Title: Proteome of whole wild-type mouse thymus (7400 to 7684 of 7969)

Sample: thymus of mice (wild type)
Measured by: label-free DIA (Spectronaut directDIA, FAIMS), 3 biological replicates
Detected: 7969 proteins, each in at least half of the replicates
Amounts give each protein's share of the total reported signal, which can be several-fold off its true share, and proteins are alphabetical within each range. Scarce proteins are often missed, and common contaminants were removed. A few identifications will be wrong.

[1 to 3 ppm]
{"Symbol": "Abhd13", "Name": "Protein ABHD13"}
{"Symbol": "Abi2", "Name": "Abl interactor 2"}
{"Symbol": "Abl2", "Name": "Tyrosine-protein kinase ABL2"}
{"Symbol": "Acvrl1", "Name": "Activin receptor type-1-like"}
{"Symbol": "Adam19", "Name": "Disintegrin and metalloproteinase domain-containing protein 19"}
{"Symbol": "Adat2", "Name": "tRNA-specific adenosine deaminase 2"}
{"Symbol": "Adck5", "Name": "Uncharacterized aarF domain-containing protein kinase 5"}
{"Symbol": "Afmid", "Name": "Kynurenine formamidase"}
{"Symbol": "Ahr", "Name": "Aryl hydrocarbon receptor"}
{"Symbol": "Alg1", "Name": "Chitobiosyldiphosphodolichol beta-mannosyltransferase"}
{"Symbol": "Alkbh1", "Name": "Nucleic acid dioxygenase ALKBH1"}
{"Symbol": "Alkbh7", "Name": "Alpha-ketoglutarate-dependent dioxygenase alkB homolog 7, mitochondrial"}
{"Symbol": "Als2cl", "Name": "ALS2 C-terminal-like protein"}
{"Symbol": "Ankrd39", "Name": "Ankyrin repeat domain-containing protein 39"}
{"Symbol": "Ankrd50", "Name": "Ankyrin repeat domain 50"}
{"Symbol": "Antxr2", "Name": "Anthrax toxin receptor 2"}
{"Symbol": "Apob", "Name": "Apolipoprotein B-100"}
{"Symbol": "Arhgap19", "Name": "Rho GTPase-activating protein 19"}
{"Symbol": "Arhgap21", "Name": "Rho GTPase-activating protein 21"}
{"Symbol": "Arl13b", "Name": "ADP-ribosylation factor-like protein 13B"}
{"Symbol": "Arl2bp", "Name": "ADP-ribosylation factor-like protein 2-binding protein"}
{"Symbol": "Armcx3", "Name": "Armadillo repeat-containing X-linked protein 3"}
{"Symbol": "Asb3", "Name": "Ankyrin repeat and SOCS box protein 3"}
{"Symbol": "Atf7", "Name": "Cyclic AMP-dependent transcription factor ATF-7"}
{"Symbol": "Atg9a", "Name": "Autophagy-related protein 9A"}
{"Symbol": "Atp13a2", "Name": "Polyamine-transporting ATPase 13A2"}
{"Symbol": "Atxn7l2", "Name": "Ataxin 7-like 2"}
{"Symbol": "B3GNT2", "Name": "N-acetyllactosaminide beta-1,3-N-acetylglucosaminyltransferase 2"}
{"Symbol": "Bach2", "Name": "Transcription regulator protein BACH2"}
{"Symbol": "Baz2b", "Name": "Bromodomain adjacent to zinc finger domain protein 2B"}
{"Symbol": "Bend3", "Name": "BEN domain-containing protein 3"}
{"Symbol": "Bin3", "Name": "Bridging integrator 3"}
{"Symbol": "Bltp2", "Name": "Bridge-like lipid transfer protein family member 2"}
{"Symbol": "Bnip3l", "Name": "BCL2/adenovirus E1B 19 kDa protein-interacting protein 3-like"}
{"Symbol": "Bst1", "Name": "ADP-ribosyl cyclase/cyclic ADP-ribose hydrolase 2"}
{"Symbol": "C1s1", "Name": "Complement C1s-1 subcomponent"}
{"Symbol": "C8g", "Name": "Complement component C8 gamma chain"}
{"Symbol": "Ca14", "Name": "Carbonic anhydrase 14"}
{"Symbol": "Camk2a", "Name": "Calcium/calmodulin-dependent protein kinase type II subunit alpha"}
{"Symbol": "Casd1", "Name": "N-acetylneuraminate (7)9-O-acetyltransferase"}
{"Symbol": "Ccdc85c", "Name": "Coiled-coil domain-containing protein 85C"}
{"Symbol": "Ccdc91", "Name": "Coiled-coil domain-containing protein 91"}
{"Symbol": "Ccp110", "Name": "Centriolar coiled-coil protein of 110 kDa"}
{"Symbol": "Cdk18", "Name": "Cyclin-dependent kinase 18"}
{"Symbol": "Cdo1", "Name": "Cysteine dioxygenase type 1"}
{"Symbol": "Cenpf", "Name": "Centromere protein F"}
{"Symbol": "Cenpx", "Name": "Centromere protein X"}
{"Symbol": "Cep128", "Name": "Centrosomal protein of 128 kDa"}
{"Symbol": "Cep20", "Name": "Centrosomal protein 20"}
{"Symbol": "Cep95", "Name": "Centrosomal protein of 95 kDa"}
{"Symbol": "Chi3l1", "Name": "Chitinase-3-like protein 1"}
{"Symbol": "Cln3", "Name": "Battenin"}
{"Symbol": "Cmtr2", "Name": "Cap-specific mRNA (nucleoside-2'-O-)-methyltransferase 2"}
{"Symbol": "Col5a2", "Name": "Collagen alpha-2(V) chain"}
{"Symbol": "Commd6", "Name": "COMM domain-containing protein 6"}
{"Symbol": "Cpeb4", "Name": "Cytoplasmic polyadenylation element-binding protein 4"}
{"Symbol": "Cpn1", "Name": "Carboxypeptidase N catalytic chain"}
{"Symbol": "Crmp1", "Name": "Dihydropyrimidinase-related protein 1"}
{"Symbol": "Crym", "Name": "Ketimine reductase mu-crystallin"}
{"Symbol": "Csgalnact2", "Name": "Chondroitin sulfate N-acetylgalactosaminyltransferase 2"}
{"Symbol": "Ctif", "Name": "CBP80/20-dependent translation initiation factor"}
{"Symbol": "Ctnna2", "Name": "Catenin alpha-2"}
{"Symbol": "Ctnnal1", "Name": "Alpha-catulin"}
{"Symbol": "Cyb561a3", "Name": "Lysosomal membrane ascorbate-dependent ferrireductase CYB561A3"}
{"Symbol": "Dab2ip", "Name": "Disabled homolog 2-interacting protein"}
{"Symbol": "Dalrd3", "Name": "DALR anticodon-binding domain-containing protein 3"}
{"Symbol": "Dapk2", "Name": "Death-associated protein kinase 2"}
{"Symbol": "Dcaf4", "Name": "DDB1 and CUL4 associated factor 4"}
{"Symbol": "Ddhd2", "Name": "Triacylglycerol hydrolase DDHD2"}
{"Symbol": "Dennd4a", "Name": "DENN domain containing 4A"}
{"Symbol": "Depdc5", "Name": "GATOR1 complex protein DEPDC5"}
{"Symbol": "Det1", "Name": "DET1 homolog"}
{"Symbol": "Dhx32", "Name": "Putative pre-mRNA-splicing factor ATP-dependent RNA helicase DHX32"}
{"Symbol": "Dnmbp", "Name": "Dynamin-binding protein"}
{"Symbol": "Dpy19l4", "Name": "Probable C-mannosyltransferase DPY19L4"}
{"Symbol": "Dpyd", "Name": "Dihydropyrimidine dehydrogenase [NADP(+)]"}
{"Symbol": "Dstyk", "Name": "Dual serine/threonine and tyrosine protein kinase"}
{"Symbol": "Dync1i1", "Name": "Cytoplasmic dynein 1 intermediate chain 1"}
{"Symbol": "Dync2h1", "Name": "Cytoplasmic dynein 2 heavy chain 1"}
{"Symbol": "Dync2i2", "Name": "Cytoplasmic dynein 2 intermediate chain 2"}
{"Symbol": "Edrf1", "Name": "Erythroid differentiation-related factor 1"}
{"Symbol": "Egflam", "Name": "Pikachurin"}
{"Symbol": "Eme1", "Name": "Structure-specific endonuclease subunit EME1"}
{"Symbol": "Eola1", "Name": "Protein EOLA1"}
{"Symbol": "Erf", "Name": "ETS domain-containing transcription factor ERF"}
{"Symbol": "Esco1", "Name": "N-acetyltransferase ESCO1"}
{"Symbol": "Espl1", "Name": "Separin"}
{"Symbol": "F3", "Name": "Tissue factor"}
{"Symbol": "Faap100", "Name": "Fanconi anemia core complex-associated protein 100"}
{"Symbol": "Fastkd5", "Name": "FAST kinase domain-containing protein 5, mitochondrial"}
{"Symbol": "Fbp1", "Name": "Fructose-1,6-bisphosphatase 1"}
{"Symbol": "Fbxo10", "Name": "F-box only protein 10"}
{"Symbol": "Fdft1", "Name": "Squalene synthase"}
{"Symbol": "Fez2", "Name": "Fasciculation and elongation protein zeta-2"}
{"Symbol": "Firrm", "Name": "FIGNL1-interacting regulator of recombination and mitosis"}
{"Symbol": "Flcn", "Name": "Folliculin"}
{"Symbol": "Fndc3b", "Name": "Fibronectin type III domain-containing protein 3B"}
{"Symbol": "Folr2", "Name": "Folate receptor beta"}
{"Symbol": "Foxj3", "Name": "Forkhead box protein J3"}
{"Symbol": "Foxp1", "Name": "Forkhead box protein P1"}
{"Symbol": "Frmd4a", "Name": "FERM domain-containing protein 4A"}
{"Symbol": "Frs2", "Name": "Fibroblast growth factor receptor substrate 2"}
{"Symbol": "Fry", "Name": "Protein furry homolog"}
{"Symbol": "Fuca2", "Name": "Plasma alpha-L-fucosidase"}
{"Symbol": "Galnt6", "Name": "Polypeptide N-acetylgalactosaminyltransferase 6"}
{"Symbol": "Gas7", "Name": "Growth arrest-specific protein 7"}
{"Symbol": "Gatad1", "Name": "GATA zinc finger domain-containing protein 1"}
{"Symbol": "Ggta1", "Name": "N-acetyllactosaminide alpha-1,3-galactosyltransferase"}
{"Symbol": "Gnptg", "Name": "N-acetylglucosamine-1-phosphotransferase subunit gamma"}
{"Symbol": "Gpat3", "Name": "Glycerol-3-phosphate acyltransferase 3"}
{"Symbol": "Gpbp1", "Name": "Vasculin"}
{"Symbol": "Gpr108", "Name": "Protein GPR108"}
{"Symbol": "Gprasp3", "Name": "G protein-coupled receptor associated sorting protein 3"}
{"Symbol": "Gprin3", "Name": "G protein-regulated inducer of neurite outgrowth 3"}
{"Symbol": "Grk5", "Name": "G protein-coupled receptor kinase 5"}
{"Symbol": "Grpel2", "Name": "GrpE protein homolog 2, mitochondrial"}
{"Symbol": "Gtpbp10", "Name": "GTP-binding protein 10"}
{"Symbol": "Gtpbp6", "Name": "Putative GTP-binding protein 6"}
{"Symbol": "Gucy1a1", "Name": "Guanylate cyclase soluble subunit alpha-1"}
{"Symbol": "Gucy1a2", "Name": "guanylate cyclase"}
{"Symbol": "Hnmt", "Name": "Histamine N-methyltransferase"}
{"Symbol": "Homer1", "Name": "Homer protein homolog 1"}
{"Symbol": "Ift20", "Name": "Intraflagellar transport protein 20 homolog"}
{"Symbol": "Ift52", "Name": "Intraflagellar transport protein 52 homolog"}
{"Symbol": "Ift88", "Name": "Intraflagellar transport protein 88 homolog"}
{"Symbol": "Igfals", "Name": "Insulin-like growth factor-binding protein complex acid labile subunit"}
{"Symbol": "Jmjd8", "Name": "JmjC domain-containing protein 8"}
{"Symbol": "Kank3", "Name": "KN motif and ankyrin repeat domain-containing protein 3"}
{"Symbol": "Kif13a", "Name": "Kinesin-like protein KIF13A"}
{"Symbol": "Klkb1", "Name": "Plasma kallikrein"}
{"Symbol": "Kmt2c", "Name": "Histone-lysine N-methyltransferase 2C"}
{"Symbol": "Kmt5b", "Name": "Histone-lysine N-methyltransferase KMT5B"}
{"Symbol": "Lgals4", "Name": "Galectin-4"}
{"Symbol": "Lipo3", "Name": "Lipase"}
{"Symbol": "Lipt1", "Name": "Lipoyl amidotransferase LIPT1, mitochondrial"}
{"Symbol": "Lmod1", "Name": "Leiomodin-1"}
{"Symbol": "Lnx2", "Name": "Ligand of Numb protein X 2"}
{"Symbol": "Lrrc25", "Name": "Leucine-rich repeat-containing protein 25"}
{"Symbol": "Lysmd1", "Name": "LysM and putative peptidoglycan-binding domain-containing protein 1"}
{"Symbol": "Lztr1", "Name": "Leucine-zipper-like transcriptional regulator 1"}
{"Symbol": "Mcub", "Name": "Calcium uniporter regulatory subunit MCUb, mitochondrial"}
{"Symbol": "Mdga1", "Name": "MAM domain-containing glycosylphosphatidylinositol anchor protein 1"}
{"Symbol": "Mettl23", "Name": "Histone-arginine methyltransferase METTL23"}
{"Symbol": "Miga2", "Name": "Mitoguardin 2"}
{"Symbol": "Mllt10", "Name": "Protein AF-10"}
{"Symbol": "Mnd1", "Name": "Meiotic nuclear division protein 1 homolog"}
{"Symbol": "Mospd1", "Name": "Motile sperm domain-containing protein 1"}
{"Symbol": "Mrs2", "Name": "Magnesium transporter MRS2 homolog, mitochondrial"}
{"Symbol": "Mtfr2", "Name": "Mitochondrial fission regulator 2"}
{"Symbol": "Mtrr", "Name": "Methionine synthase reductase"}
{"Symbol": "Mynn", "Name": "Myoneurin"}
{"Symbol": "Myo10", "Name": "Unconventional myosin-X"}
{"Symbol": "Ndst1", "Name": "Bifunctional heparan sulfate N-deacetylase/N-sulfotransferase 1"}
{"Symbol": "Ndufaf6", "Name": "NADH dehydrogenase (ubiquinone) complex I, assembly factor 6"}
{"Symbol": "Nedd9", "Name": "Enhancer of filamentation 1"}
{"Symbol": "Nek3", "Name": "Serine/threonine-protein kinase Nek3"}
{"Symbol": "Nek4", "Name": "Serine/threonine-protein kinase Nek4"}
{"Symbol": "Nes", "Name": "Nestin"}
{"Symbol": "Nfkbia", "Name": "NF-kappa-B inhibitor alpha"}
{"Symbol": "Ngrn", "Name": "Neugrin"}
{"Symbol": "Nhej1", "Name": "Non-homologous end-joining factor 1"}
{"Symbol": "Nkapd1", "Name": "NKAP domain containing 1"}
{"Symbol": "Nrbp2", "Name": "Nuclear receptor-binding protein 2"}
{"Symbol": "Nrip1", "Name": "Nuclear receptor-interacting protein 1"}
{"Symbol": "Ocrl", "Name": "Inositol polyphosphate 5-phosphatase OCRL"}
{"Symbol": "Ofd1", "Name": "Centriole and centriolar satellite protein OFD1"}
{"Symbol": "Oma1", "Name": "Metalloendopeptidase OMA1, mitochondrial"}
{"Symbol": "Omp", "Name": "Olfactory marker protein"}
{"Symbol": "Osbpl7", "Name": "Oxysterol-binding protein"}
{"Symbol": "Ostm1", "Name": "Osteopetrosis-associated transmembrane protein 1"}
{"Symbol": "Pawr", "Name": "PRKC apoptosis WT1 regulator protein"}
{"Symbol": "Pcbd1", "Name": "Pterin-4-alpha-carbinolamine dehydratase"}
{"Symbol": "Pced1b", "Name": "PC-esterase domain-containing protein 1B"}
{"Symbol": "Pck1", "Name": "Phosphoenolpyruvate carboxykinase, cytosolic [GTP]"}
{"Symbol": "Pfkfb2", "Name": "6-phosphofructo-2-kinase/fructose-2,6-bisphosphatase 2"}
{"Symbol": "Pglyrp1", "Name": "Peptidoglycan recognition protein 1"}
{"Symbol": "Phactr2", "Name": "Phosphatase and actin regulator"}
{"Symbol": "Phldb1", "Name": "Pleckstrin homology-like domain family B member 1"}
{"Symbol": "Phyh", "Name": "Phytanoyl-CoA dioxygenase, peroxisomal"}
{"Symbol": "Pknox1", "Name": "Homeobox protein PKNOX1"}
{"Symbol": "Plod2", "Name": "Procollagen-lysine,2-oxoglutarate 5-dioxygenase 2"}
{"Symbol": "Plxdc1", "Name": "Plexin domain-containing protein 1"}
{"Symbol": "Pnpla2", "Name": "Patatin-like phospholipase domain-containing protein 2"}
{"Symbol": "Pnpla7", "Name": "Patatin-like phospholipase domain-containing protein 7"}
{"Symbol": "Pof1b", "Name": "Protein POF1B"}
{"Symbol": "Pomt1", "Name": "Protein O-mannosyl-transferase 1"}
{"Symbol": "Ppp1r16b", "Name": "Protein phosphatase 1 regulatory inhibitor subunit 16B"}
{"Symbol": "Prph", "Name": "Peripherin"}
{"Symbol": "Prr11", "Name": "Proline-rich protein 11"}
{"Symbol": "Ptprs", "Name": "Receptor-type tyrosine-protein phosphatase S"}
{"Symbol": "Pygo2", "Name": "Pygopus 2"}
{"Symbol": "Q3UE31", "Name": "Uncharacterized protein KIAA0930 homolog"}
{"Symbol": "Qprt", "Name": "Nicotinate-nucleotide pyrophosphorylase [carboxylating]"}
{"Symbol": "R3hdm2", "Name": "R3H domain-containing protein 2"}
{"Symbol": "Rab20", "Name": "Ras-related protein Rab-20"}
{"Symbol": "Rab28", "Name": "Ras-related protein Rab-28"}
{"Symbol": "Rab37", "Name": "Ras-related protein Rab-37"}
{"Symbol": "Rcor2", "Name": "REST corepressor 2"}
{"Symbol": "Rest", "Name": "RE1-silencing transcription factor"}
{"Symbol": "Rexo1", "Name": "RNA exonuclease 1 homolog"}
{"Symbol": "Rfesd", "Name": "Rieske domain-containing protein"}
{"Symbol": "Rffl", "Name": "E3 ubiquitin-protein ligase rififylin"}
{"Symbol": "Rhbdf2", "Name": "Inactive rhomboid protein 2"}
{"Symbol": "Rmi2", "Name": "RecQ-mediated genome instability protein 2"}
{"Symbol": "Rnf13", "Name": "E3 ubiquitin-protein ligase RNF13"}
{"Symbol": "Rnf4", "Name": "E3 ubiquitin-protein ligase RNF4"}
{"Symbol": "Rnf8", "Name": "E3 ubiquitin-protein ligase RNF8"}
{"Symbol": "Rpp14", "Name": "Ribonuclease P protein subunit p14"}
{"Symbol": "Rpusd1", "Name": "RNA pseudouridylate synthase domain-containing protein 1"}
{"Symbol": "Rspry1", "Name": "RING finger and SPRY domain-containing protein 1"}
{"Symbol": "Rtn1", "Name": "Reticulon-1"}
{"Symbol": "Rybp", "Name": "RING1 and YY1-binding protein"}
{"Symbol": "Saa4", "Name": "Serum amyloid A-4 protein"}
{"Symbol": "Sdhaf4", "Name": "Succinate dehydrogenase assembly factor 4, mitochondrial"}
{"Symbol": "Senp2", "Name": "Sentrin-specific protease 2"}
{"Symbol": "Serpina10", "Name": "Protein Z-dependent protease inhibitor"}
{"Symbol": "Serpinb8", "Name": "Serpin B8"}
{"Symbol": "Sfmbt1", "Name": "Scm-like with four MBT domains protein 1"}
{"Symbol": "Sgo1", "Name": "Shugoshin 1"}
{"Symbol": "Sh3pxd2a", "Name": "SH3 and PX domain-containing protein 2A"}
{"Symbol": "Shb", "Name": "SH2 domain-containing adapter protein B"}
{"Symbol": "Sipa1l3", "Name": "Signal-induced proliferation-associated 1-like protein 3"}
{"Symbol": "Sirt5", "Name": "NAD-dependent protein deacylase sirtuin-5, mitochondrial"}
{"Symbol": "Slc2a6", "Name": "Solute carrier family 2, facilitated glucose transporter member 6"}
{"Symbol": "Snapc1", "Name": "snRNA-activating protein complex subunit 1"}
{"Symbol": "Snx8", "Name": "Sorting nexin-8"}
{"Symbol": "Sort1", "Name": "Sortilin"}
{"Symbol": "Sparcl1", "Name": "SPARC-like protein 1"}
{"Symbol": "Specc1", "Name": "Cytospin-B"}
{"Symbol": "St6gal1", "Name": "Beta-galactoside alpha-2,6-sialyltransferase 1"}
{"Symbol": "St6galnac4", "Name": "Alpha-N-acetyl-neuraminyl-2,3-beta-galactosyl-1,3-N-acetyl-galactosaminide alpha-2,6-sialyltransferase"}
{"Symbol": "St7", "Name": "Suppressor of tumorigenicity 7 protein"}
{"Symbol": "Ston2", "Name": "Stonin-2"}
{"Symbol": "Stx2", "Name": "Syntaxin-2"}
{"Symbol": "Syt13", "Name": "Synaptotagmin-13"}
{"Symbol": "Tacstd2", "Name": "Tumor-associated calcium signal transducer 2"}
{"Symbol": "Taf1b", "Name": "TATA box-binding protein-associated factor RNA polymerase I subunit B"}
{"Symbol": "Taf1c", "Name": "TATA box-binding protein-associated factor RNA polymerase I subunit C"}
{"Symbol": "Tank", "Name": "TRAF family member-associated NF-kappa-B activator"}
{"Symbol": "Tbc1d14", "Name": "TBC1 domain family member 14"}
{"Symbol": "Tbc1d24", "Name": "TBC1 domain family member 24"}
{"Symbol": "Tbc1d25", "Name": "TBC1 domain family member 25"}
{"Symbol": "Tepsin", "Name": "AP-4 complex accessory subunit Tepsin"}
{"Symbol": "Tfb2m", "Name": "Dimethyladenosine transferase 2, mitochondrial"}
{"Symbol": "Tfdp2", "Name": "Transcription factor Dp-2"}
{"Symbol": "Tgfb1i1", "Name": "Transforming growth factor beta-1-induced transcript 1 protein"}
{"Symbol": "Tgfbrap1", "Name": "Transforming growth factor-beta receptor-associated protein 1"}
{"Symbol": "Ticrr", "Name": "Treslin"}
{"Symbol": "Tlr2", "Name": "Toll-like receptor 2"}
{"Symbol": "Tlr7", "Name": "Toll-like receptor 7"}
{"Symbol": "Tm2d3", "Name": "TM2 domain-containing protein 3"}
{"Symbol": "Tmcc1", "Name": "Transmembrane and coiled-coil domains protein 1"}
{"Symbol": "Tmem120b", "Name": "Transmembrane protein 120B"}
{"Symbol": "Tnrc6a", "Name": "Trinucleotide repeat-containing gene 6A protein"}
{"Symbol": "Top3a", "Name": "DNA topoisomerase 3-alpha"}
{"Symbol": "Tp53bp2", "Name": "Apoptosis-stimulating of p53 protein 2"}
{"Symbol": "Tpcn2", "Name": "Two pore channel protein 2"}
{"Symbol": "Traf3ip1", "Name": "TRAF3-interacting protein 1"}
{"Symbol": "Traf5", "Name": "TNF receptor-associated factor 5"}
{"Symbol": "Trappc2", "Name": "Trafficking protein particle complex subunit 2"}
{"Symbol": "Trdmt1", "Name": "tRNA (cytosine(38)-C(5))-methyltransferase"}
{"Symbol": "Trim59", "Name": "Tripartite motif-containing protein 59"}
{"Symbol": "Trio", "Name": "Triple functional domain protein"}
{"Symbol": "Trip6", "Name": "Thyroid receptor-interacting protein 6"}
{"Symbol": "Tsr3", "Name": "18S rRNA aminocarboxypropyltransferase"}
{"Symbol": "Tstd2", "Name": "Thiosulfate sulfurtransferase/rhodanese-like domain-containing protein 2"}
{"Symbol": "Ttc7b", "Name": "Tetratricopeptide repeat protein 7B"}
{"Symbol": "Tubgcp5", "Name": "Gamma-tubulin complex component 5"}
{"Symbol": "Twsg1", "Name": "Twisted gastrulation protein homolog 1"}
{"Symbol": "Txndc16", "Name": "Thioredoxin domain-containing protein 16"}
{"Symbol": "Usp40", "Name": "Ubiquitin carboxyl-terminal hydrolase 40"}
{"Symbol": "Vangl2", "Name": "Vang-like protein 2"}
{"Symbol": "Vezt", "Name": "Vezatin"}
{"Symbol": "Vgll4", "Name": "Transcription cofactor vestigial-like protein 4"}
{"Symbol": "Wdfy3", "Name": "WD repeat and FYVE domain-containing protein 3"}
{"Symbol": "Wdr53", "Name": "WD repeat-containing protein 53"}
{"Symbol": "Wipf2", "Name": "WAS/WASL-interacting protein family member 2"}
{"Symbol": "Wrap53", "Name": "Telomerase Cajal body protein 1"}
{"Symbol": "Xpa", "Name": "DNA repair protein complementing XP-A cells homolog"}
{"Symbol": "Zbed4", "Name": "Zinc finger BED domain-containing protein 4"}
{"Symbol": "Zfand5", "Name": "AN1-type zinc finger protein 5"}
{"Symbol": "Zfp180", "Name": "Zinc finger protein 180"}
{"Symbol": "Zfp236", "Name": "Zinc finger protein 236"}
{"Symbol": "Zfp26", "Name": "Zinc finger protein 26"}
{"Symbol": "Zfp266", "Name": "Zinc finger protein 266"}